## PTGR2 (Prostaglandin reductase 2), Bos taurus

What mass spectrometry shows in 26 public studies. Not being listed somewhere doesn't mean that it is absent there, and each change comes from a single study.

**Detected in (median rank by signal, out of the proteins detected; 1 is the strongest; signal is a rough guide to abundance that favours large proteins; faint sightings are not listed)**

* submandibular gland; rank 170 of 3100 (1 study)
* vitreous humor; rank 210 of 1200 (1 study)
* rumen wall; rank 170 of 560 (1 study)
* kidney; rank 670 of 5200 (1 study)
* anterior pituitary; rank 650 of 3800 (1 study)
* longissimus thoracis muscle; rank 310 of 600 (1 study)
* testis; rank 830 of 4400 (1 study)
* granulosa cells; rank 810 of 4100 (1 study)
* liver; rank 350 of 720 (1 study)
* skeletal muscle; rank 440 of 940 (1 study)
* sperm; rank 600 of 1700 (3 studies, 510 to 750)
* rumen epithelium; rank 960 of 3000 (1 study)
* oocytes; rank 580 of 840 (1 study)
* soft palate epithelial cells (Bos taurus with Foot-and-mouth disease virus); rank 1100 of 2400 (1 study)
* arcuate nucleus; rank 1500 of 4300 (1 study)
* MDBK cells; rank 1400 of 3100 (1 study)
* milk somatic cells; rank 970 of 1500 (1 study)
* MDBK cells (Bos taurus with Caprine alphaherpesvirus 1); rank 1400 of 3100 (1 study)
* blastocyst; rank 1200 of 2300 (1 study)
* endometrial epithelial cells; rank 1100 of 1700 (1 study)
* peripheral blood lymphocytes; rank 1300 of 1900 (1 study)
* myoblasts; rank 2500 of 4800 (1 study)

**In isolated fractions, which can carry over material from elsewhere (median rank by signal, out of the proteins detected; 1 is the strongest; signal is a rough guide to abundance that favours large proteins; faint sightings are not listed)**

* milk, extracellular vesicles; rank 140 of 500 (1 study)
* seminal plasma, extracellular vesicles; rank 390 of 1800 (1 study)
* vitreous humor, extracellular vesicles; rank 290 of 970 (1 study)

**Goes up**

* estrous cycle day 8-12 vs day 5-7 — corpus luteum of German Fleckvieh dairy cows — 3.1x (n=8)
* heat inactivation after EV depletion vs no heat inactivation — small extracellular vesicles isolated by ultracentrifugation from foetal bovine serum — 4.4x (n=3)
* heat inactivation after EV depletion vs heat inactivation before EV depletion — small extracellular vesicles isolated by ultracentrifugation from foetal bovine serum — 2.5x (n=3)
* conventional differentiation medium vs undifferentiated myoblasts in myoblast medium — primary bovine myoblast lines derived from skeletal muscle and expanded in culture — 1.5x (n=2)

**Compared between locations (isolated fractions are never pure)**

* outer cortex region 1 vs outer cortex region 2 — soluble fraction of lens cortex fiber cells from bovine lenses — 1.6x lower (n=4)